== Chlorhexidine-adapted versus parent Pseudomonas aeruginosa clinical isolate: proteome of 24 h biofilms ==

Chlorhexidine is a cationic antiseptic that binds the negatively charged bacterial envelope and displaces the calcium and magnesium ions that stabilise lipopolysaccharide. A clinical Pseudomonas aeruginosa isolate was passaged in stepwise rising chlorhexidine (from a quarter to twice its minimal inhibitory concentration), then subcultured without the antiseptic. The result was a small-colony variant with raised chlorhexidine and colistin resistance. Biofilms of this adapted strain and of its parent were grown for 24 h in glass flasks and scraped off for whole-cell proteomics.

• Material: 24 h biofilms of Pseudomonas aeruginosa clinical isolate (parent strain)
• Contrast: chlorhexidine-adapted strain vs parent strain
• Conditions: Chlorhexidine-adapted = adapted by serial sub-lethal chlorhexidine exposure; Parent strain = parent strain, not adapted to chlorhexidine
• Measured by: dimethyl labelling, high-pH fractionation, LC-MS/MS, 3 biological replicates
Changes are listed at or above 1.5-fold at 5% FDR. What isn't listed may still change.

Of 973 proteins tested, 9 were higher and 7 lower in “Chlorhexidine-adapted” than in “Parent strain”.

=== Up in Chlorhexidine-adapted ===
• speH (S-adenosylmethionine decarboxylase proenzyme)	69x, 3/3 agree
• arnC (Undecaprenyl-phosphate 4-deoxy-4-formamido-L-arabinose transferase)	32x, 3/3 agree
• pmrB (Sensor protein kinase PmrB)	24x, 3/3 agree
• arnD (Probable 4-deoxy-4-formamido-L-arabinose-phosphoundecaprenol deformylase ArnD)	23x, 3/3 agree
• pmrA (Response regulator protein PmrA)	22x, 3/3 agree
• arnA (Bifunctional polymyxin resistance protein ArnA)	22x, 3/3 agree
• calB (Probable coniferyl aldehyde dehydrogenase)	16x, 3/3 agree
• arnB (UDP-4-amino-4-deoxy-L-arabinose--oxoglutarate aminotransferase)	15x, 3/3 agree
• arnT (Undecaprenyl phosphate-alpha-4-amino-4-deoxy-L-arabinose arabinosyl transferase)	14x, 3/3 agree

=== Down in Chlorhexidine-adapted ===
• fumC2 (Fumarate hydratase class II 2)	89x, 3/3 agree
• lasB (Elastase)	22x, 3/3 agree
• pigA (Heme oxygenase PigA)	19x, 2/2 agree
• fabH (Beta-ketoacyl-[acyl-carrier-protein] synthase III)	6.1x, 3/3 agree
• rhlA (3-(3-hydroxydecanoyloxy)decanoate synthase)	5.3x, 3/3 agree
• cbpD (Chitin-binding protein CbpD)	5.2x, 3/3 agree
• phzM (Phenazine-1-carboxylate N-methyltransferase)	4.8x, 3/3 agree

Among the most strongly raised proteins are the PmrA/PmrB two-component system and the arn (ArnA, B, C, D, T) enzymes, which add 4-amino-4-deoxy-L-arabinose to lipid A. This modification is a known route to polymyxin and colistin resistance. Among the lowered proteins are several quorum-sensing-controlled virulence factors, namely elastase LasB, the rhamnolipid enzyme RhlA, the phenazine methyltransferase PhzM and the chitin-binding protein CbpD. Because a single adapted lineage is compared with its parent, some differences may come from heritable changes acquired during passage rather than from chlorhexidine acting directly.